**Drosophila melanogaster PNUTS – Phosphatase 1 nuclear targeting subunit, isoform D**

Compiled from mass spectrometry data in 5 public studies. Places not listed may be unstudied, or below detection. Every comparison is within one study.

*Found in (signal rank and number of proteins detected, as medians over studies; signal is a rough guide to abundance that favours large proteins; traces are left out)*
whole body | rank 2600 of 4400 (2 studies, 910 to 4300)

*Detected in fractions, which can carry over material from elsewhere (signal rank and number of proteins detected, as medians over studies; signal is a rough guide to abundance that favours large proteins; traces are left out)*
Kc167 cells, nucleus | rank 280 of 3600 (1 study)

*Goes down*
P. entomophila infection (16 h) vs uninfected, in dissected guts of adult female Drosophila melanogaster: 3.1-fold (n=5)

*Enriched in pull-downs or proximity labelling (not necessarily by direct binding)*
hangover-FLAG anti-FLAG IP vs untagged control anti-FLAG IP, in nuclear extracts of Drosophila S2 cells: 9.1-fold (n=3)
hangover-GFP anti-GFP IP vs untagged control anti-GFP IP, in nuclear extracts of Drosophila S2 cells: 25-fold (n=3)